**Mycolicibacterium smegmatis trpD – Anthranilate phosphoribosyltransferase**

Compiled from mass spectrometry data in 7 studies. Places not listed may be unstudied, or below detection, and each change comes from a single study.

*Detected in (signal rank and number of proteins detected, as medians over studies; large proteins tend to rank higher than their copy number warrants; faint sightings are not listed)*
cultured cells: no. 350 of 3200 (6 studies, 240 to 840)

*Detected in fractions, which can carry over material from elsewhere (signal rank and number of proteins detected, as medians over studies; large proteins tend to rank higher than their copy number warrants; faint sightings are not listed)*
cultured cells, soluble fraction: no. 240 of 1600 (1 study)
cultured cells, ribosomes: no. 650 of 3100 (1 study)